Title: Rhizobium favelukesii hisC1, Histidinol-phosphate aminotransferase

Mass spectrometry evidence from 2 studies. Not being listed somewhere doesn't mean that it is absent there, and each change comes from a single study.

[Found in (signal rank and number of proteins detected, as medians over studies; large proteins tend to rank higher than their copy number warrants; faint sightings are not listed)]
• cultured cells  no. 1200 of 3300 (1 study)

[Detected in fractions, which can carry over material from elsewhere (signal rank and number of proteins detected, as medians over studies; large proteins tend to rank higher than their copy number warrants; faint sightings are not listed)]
• cultured cells, cytosol  no. 380 of 1800 (1 study)
• cultured cells, membranes  no. 680 of 2800 (1 study)